## RUVBL1 (RuvB-like helicase) in Chlorocebus sabaeus

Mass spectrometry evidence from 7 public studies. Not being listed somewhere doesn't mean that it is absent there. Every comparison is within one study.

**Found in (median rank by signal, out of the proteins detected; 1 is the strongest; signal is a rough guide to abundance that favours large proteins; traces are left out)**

- Vero E6 cells (Chlorocebus sabaeus with Severe acute respiratory syndrome coronavirus 2)	rank 240 of 2900 (6 studies, 120 to 980)
- COS-7 cells	rank 650 of 7900 (1 study)
- Vero E6 cells	rank 760 of 5100 (2 studies, 140 to 1400)